Drosophila melanogaster Beta-glucuronidase (betaGlu)

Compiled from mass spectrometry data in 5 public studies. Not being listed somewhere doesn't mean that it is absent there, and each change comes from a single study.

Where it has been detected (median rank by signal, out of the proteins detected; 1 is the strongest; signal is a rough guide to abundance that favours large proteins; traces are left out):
* head; no. 3600 of 5800 (2 studies, 3500 to 3700)

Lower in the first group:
* Lsp2 RNAi vs lacZ RNAi control [adult female Drosophila melanogaster at day 4]: 1.6-fold (n=6)
* P. entomophila infection (6 h) vs uninfected [dissected guts of adult male Drosophila melanogaster]: 1.7-fold (n=5)
* P. entomophila infection (16 h) vs uninfected [dissected guts of adult male Drosophila melanogaster]: 2.1-fold (n=5)
* P. entomophila infection (16 h) vs uninfected [dissected guts of adult female Drosophila melanogaster]: 3.5-fold (n=5)
* heterozygous atg2 mutation vs mtDNA mutator alone [whole third instar Drosophila melanogaster larvae]: 11-fold (n=4)
* heterozygous dilp1 mutation vs mtDNA mutator alone [whole third instar Drosophila melanogaster larvae]: 2.1-fold (n=4)